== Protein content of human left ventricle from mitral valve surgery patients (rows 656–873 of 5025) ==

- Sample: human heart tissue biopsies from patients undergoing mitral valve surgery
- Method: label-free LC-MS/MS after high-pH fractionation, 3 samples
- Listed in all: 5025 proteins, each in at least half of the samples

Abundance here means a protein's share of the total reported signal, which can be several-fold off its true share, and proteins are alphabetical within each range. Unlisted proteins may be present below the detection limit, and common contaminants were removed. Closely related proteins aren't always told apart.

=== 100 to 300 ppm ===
- Alpha-aminoadipic semialdehyde synthase, mitochondrial (AASS)
- sn-1-specific diacylglycerol lipase ABHD11 (ABHD11)
- Mitochondrial dicarboxylate carrier (AC139530.2)
- Alpha-centractin (ACTR1A)
- Actin-related protein 3 (ACTR3)
- Acylphosphatase-2 (ACYP2)
- Hydroxyacid-oxoacid transhydrogenase, mitochondrial (ADHFE1)
- A-kinase anchor protein 12 (AKAP12)
- Delta-aminolevulinic acid dehydratase (ALAD)
- Aldehyde dehydrogenase 1A1 (ALDH1A1)
- Aminomethyltransferase, mitochondrial (AMT)
- Ankyrin-2 (ANK2)
- Ankyrin repeat domain-containing protein 1 (ANKRD1)
- Annexin A4 (ANXA4)
- C->U-editing enzyme APOBEC-2 (APOBEC2)
- Apolipoprotein C-I (APOC1)
- Adenine phosphoribosyltransferase (APRT)
- Actin-related protein 2/3 complex subunit 2 (ARPC2)
- Argininosuccinate synthase (ASS1)
- ATPase family AAA domain-containing protein 3A (ATAD3A)
- Sodium/potassium-transporting ATPase subunit alpha-1 (ATP1A1)
- Plasma membrane calcium-transporting ATPase 4 (ATP2B4)
- ATP synthase F(0) complex subunit k, mitochondrial (ATP5MK)
- Zinc-alpha-2-glycoprotein (AZGP1)
- beta-2-microglobulin (B2M)
- BAG family molecular chaperone regulator 3 (BAG3)
- Branched-chain-amino-acid aminotransferase, mitochondrial (BCAT2)
- 2-oxoisovalerate dehydrogenase subunit beta, mitochondrial (BCKDHB)
- BCL2-like 13 (apoptosis facilitator) (BCL2L13)
- Biglycan (BGN)
- Basigin (BSG)
- eIF5-mimic protein 1 (BZW2)
- Calumenin (CALU)
- Calpain-1 catalytic subunit (CAPN1)
- Calpain-2 catalytic subunit (CAPN2)
- F-actin-capping protein subunit alpha-2 (CAPZA2)
- capping protein (actin filament) muscle Z-line, beta (CAPZB)
- Caveolae-associated protein 4 (CAVIN4)
- 3-oxoacyl-[acyl-carrier-protein] reductase (CBR4)
- coiled-coil domain containing 141 (CCDC141)
- CD59 glycoprotein (CD59)
- Cell division control protein 42 homolog (CDC42)
- Cytoskeleton-associated protein 4 (CKAP4)
- Chloride intracellular channel protein 1 (CLIC1)
- Clusterin (CLU)
- UMP-CMP kinase (CMPK1)
- Collagen alpha-1(XIV) chain (COL14A1)
- Coatomer subunit alpha (COPA)
- COP9 signalosome complex subunit 4 (COPS4)
- cytochrome c oxidase subunit VIIa polypeptide 2 (liver) (COX7A2)
- Aspartate--tRNA ligase, cytoplasmic (DARS1)
- aspartyl-tRNA synthetase 2, mitochondrial (DARS2)
- Decorin (DCN)
- dynactin 1 (DCTN1)
- Putative hydrolase DDAH2 (DDAH2)
- Spliceosome RNA helicase DDX39B (DDX39B)
- 2-oxoadipate dehydrogenase complex component E1 (DHTKD1)
- Dynamin-2 (DNM2)
- Aspartyl aminopeptidase (DNPEP)
- Dynein light chain 2, cytoplasmic (DYNLL2)
- Enoyl-CoA hydratase domain-containing protein 3, mitochondrial (ECHDC3)
- Early endosome antigen 1 (EEA1)
- EH-domain containing 1 (EHD1)
- Eukaryotic translation initiation factor 3 subunit A (EIF3A)
- Elongin-B (ELOB)
- Band 4.1-like protein 2 (EPB41L2)
- Endoplasmic reticulum resident protein 44 (ERP44)
- Prothrombin (F2)
- Oxaloacetate tautomerase FAHD1, mitochondrial (FAHD1)
- Oxaloacetate tautomerase FAHD2A, mitochondrial (FAHD2A)
- Phenylalanine--tRNA ligase beta subunit (FARSB)
- Fibulin-1 (FBLN1)
- Fibulin-2 (FBLN2)
- Peptidyl-prolyl cis-trans isomerase FKBP3 (FKBP3)
- Filamin-B (FLNB)
- Fascin (FSCN1)
- Trifunctional purine biosynthetic protein adenosine-3 (GART)
- Glyoxalase domain-containing protein 4 (GLOD4)
- Glutathione peroxidase 1 (GPX1)
- Glutathione peroxidase 3 (GPX3)
- Phospholipid hydroperoxide glutathione peroxidase GPX4 (GPX4)
- glutathione synthetase (GSS)
- Haloacid dehalogenase-like hydrolase domain-containing 5 (HDHD5)
- Hydroxymethylglutaryl-CoA lyase, mitochondrial (HMGCL)
- Heterogeneous nuclear ribonucleoprotein L (HNRNPL)
- (3R)-3-hydroxyacyl-CoA dehydrogenase (HSD17B8)
- Heat shock-related 70 kDa protein 2 (HSPA2)
- Hypoxia up-regulated protein 1 (HYOU1)
- Inositol monophosphatase 1 (IMPA1)
- Inter-alpha-trypsin inhibitor heavy chain H1 (ITIH1)
- Inter-alpha-trypsin inhibitor heavy chain H4 (ITIH4)
- LIM and SH3 domain protein 1 (LASP1)
- Protein ERGIC-53 (LMAN1)
- Microtubule-associated protein 1B (MAP1B)
- matrin 3 (MATR3)
- NADP-dependent malic enzyme, mitochondrial (ME3)
- Enoyl-[acyl-carrier-protein] reductase, mitochondrial (MECR)
- Mitochondrial pyruvate carrier 1 (MPC1)
- Mitochondrial pyruvate carrier 2 (MPC2)
- 3-mercaptopyruvate sulfurtransferase (MPST)
- Methionine-R-sulfoxide reductase B2, mitochondrial (MSRB2)
- Mitochondrial carrier homolog 2 (MTCH2)
- Myotrophin (MTPN)
- Myosin light polypeptide 6 (MYL6)
- Unconventional myosin-XVIIIa (MYO18A)
- Myopalladin (MYPN)
- Nucleosome assembly protein 1-like 4 (NAP1L4)
- Alpha-soluble NSF attachment protein (NAPA)
- neural cell adhesion molecule 1 (NCAM1)
- Protein NDRG2 (NDRG2)
- Protein NipSnap homolog 3A (NIPSNAP3A)
- Protein NipSnap homolog 3B (NIPSNAP3B)
- nebulin-related anchoring protein (NRAP)
- NSFL1 cofactor p47 (NSFL1C)
- Nuclear transport factor 2 (NUTF2)
- Mimecan (OGN)
- Alpha-1-acid glycoprotein 2 (ORM2)
- Ubiquitin thioesterase OTUB1 (OTUB1)
- Protein kinase C and casein kinase substrate in neurons protein 3 (PACSIN3)
- Platelet-activating factor acetylhydrolase IB subunit beta (PAFAH1B1)
- Palladin (PALLD)
- PALM2-AKAP2 fusion protein (PALM2AKAP2)
- Palmdelphin (PALMD)
- Prenylcysteine oxidase 1 (PCYOX1)
- Platelet-derived growth factor receptor beta (PDGFRB)
- Pyridoxal kinase (PDXK)
- 6-phosphofructo-2-kinase/fructose-2,6-bisphosphatase 2 (PFKFB2)
- 6-phosphogluconate dehydrogenase, decarboxylating (PGD)
- Glycerol-3-phosphate phosphatase (PGP)
- Perilipin-3 (PLIN3)
- Plastin-3 (PLS3)
- Mitochondrial-processing peptidase subunit alpha (PMPCA)
- Mitochondrial-processing peptidase subunit beta (PMPCB)
- Peptidyl-prolyl cis-trans isomerase B (PPIB)
- Protein phosphatase 1 regulatory subunit 7 (PPP1R7)
- Serine/threonine-protein phosphatase 5 (PPP5C)
- prolyl endopeptidase (PREP)
- protein kinase C substrate 80K-H (PRKCSH)
- DNA-dependent protein kinase catalytic subunit (PRKDC)
- Proteasome subunit beta type-1 (PSMB1)
- Proteasome subunit beta type-2 (PSMB2)
- Proteasome subunit beta type-3 (PSMB3)
- Proteasome subunit beta type-5 (PSMB5)
- Proteasome subunit beta type-7 (PSMB7)
- 26S proteasome regulatory subunit 4 (PSMC1)
- 26S proteasome regulatory subunit 6A (PSMC3)
- 26S proteasome non-ATPase regulatory subunit 1 (PSMD1)
- 26S proteasome non-ATPase regulatory subunit 12 (PSMD12)
- 26S proteasome non-ATPase regulatory subunit 14 (PSMD14)
- Prostaglandin-H2 D-isomerase (PTGDS)
- Prostaglandin reductase 1 (PTGR1)
- Ras-related protein Rab-11B (RAB11B/RAB11A)
- Ras-related protein Rab-21 (RAB21)
- Ras-related protein Rab-7a (RAB7A)
- Small ribosomal subunit protein RACK1 (RACK1)
- radixin (RDX)
- Oligoribonuclease, mitochondrial (REXO2)
- Rho-related GTP-binding protein RhoC (RHOC)
- 2-iminobutanoate/2-iminopropanoate deaminase (RIDA)
- Regulator of microtubule dynamics protein 1 (RMDN1)
- Large ribosomal subunit protein uL1 (RPL10A)
- Large ribosomal subunit protein eL15 (RPL15)
- Large ribosomal subunit protein eL18 (RPL18)
- Ribosomal protein uL3-like (RPL3L)
- Large ribosomal subunit protein eL8 (RPL7A)
- Large ribosomal subunit protein uL2 (RPL8)
- Large ribosomal subunit protein uL10 (RPLP0)
- Large ribosomal subunit protein P1 (RPLP1)
- Small ribosomal subunit protein eS12 (RPS12)
- Small ribosomal subunit protein uS3 (RPS3)
- Small ribosomal subunit protein eS1 (RPS3A)
- Small ribosomal subunit protein eS8 (RPS8)
- Small ribosomal subunit protein uS4 (RPS9)
- Ras suppressor protein 1 (RSU1)
- NAD(P)H oxidoreductase RTN4IP1, mitochondrial (RTN4IP1)
- RNA transcription, translation and transport factor protein (RTRAF)
- Protein S100-A11 (S100A11)
- Protein S100-A4 (S100A4)
- Protein S100-A9 (S100A9)
- Serine--tRNA ligase, cytoplasmic (SARS1)
- Ribosome maturation protein SBDS (SBDS)
- Leukocyte elastase inhibitor (SERPINB1)
- Plasma protease C1 inhibitor (SERPING1)
- Splicing factor, proline- and glutamine-rich (SFPQ)
- Alpha-sarcoglycan (SGCA)
- Gamma-sarcoglycan (SGCG)
- ADP/ATP translocase 3 (SLC25A6)
- SRA stem-loop-interacting RNA-binding protein, mitochondrial (SLIRP)
- Staphylococcal nuclease domain-containing protein 1 (SND1)
- Sorting nexin-3 (SNX3)
- spastic paraplegia 7 (pure and complicated autosomal recessive) (SPG7)
- spectrin, beta, erythrocytic (SPTB)
- Single-stranded DNA-binding protein, mitochondrial (SSBP1)
- Stomatin-like protein 2, mitochondrial (STOML2)
- Heterogeneous nuclear ribonucleoprotein Q (SYNCRIP)
- Synemin (SYNM)
- Synaptopodin 2-like protein (SYNPO2L)
- Transforming acidic coiled-coil-containing protein 2 (TACC2)
- Telethonin (TCAP)
- Mitochondrial import inner membrane translocase subunit TIM44 (TIMM44)
- Tight junction protein 1 (TJP1)
- TOM1-like protein 2 (TOM1L2)
- Tumor protein D54 (TPD52L2)
- Tripeptidyl-peptidase 2 (TPP2)
- Transthyretin (TTR)
- Tubulin beta chain (TUBB)
- Tubulin beta-2B chain (TUBB2B)
- Tubulin beta-8 chain (TUBB8)
- Twinfilin-2 (TWF2)
- Thioredoxin reductase 1, cytoplasmic (TXNRD1)
- Ubiquitin-conjugating enzyme E2 L3 (UBE2L3)
- Ubiquitin carboxyl-terminal hydrolase isozyme L1 (UCHL1)
- UDP-glucose:glycoprotein glucosyltransferase 1 (UGGT1)
- Ubiquitin carboxyl-terminal hydrolase 14 (USP14)
- Ubiquitin carboxyl-terminal hydrolase 5 (USP5)
- Vesicle-associated membrane protein-associated protein B/C (VAPB)
- von Willebrand factor A domain-containing protein 8 (VWA8)
- 14-3-3 protein eta (YWHAH)